**Gallus gallus ELP3 (Elongator complex protein 3) [Q5ZHS1]**

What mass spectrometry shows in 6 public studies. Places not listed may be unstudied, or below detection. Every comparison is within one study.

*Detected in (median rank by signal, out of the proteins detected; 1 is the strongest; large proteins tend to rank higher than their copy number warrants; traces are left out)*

- midbrain	#1200 of 5800 (1 study)
- DT40 cells	#1900 of 5100 (2 studies, 1800 to 1900)
- bursa of Fabricius (Gallus gallus with Reticuloendotheliosis virus)	#2400 of 5600 (1 study)
- liver	#3100 of 5300 (1 study)
- brain	#4000 of 6300 (1 study)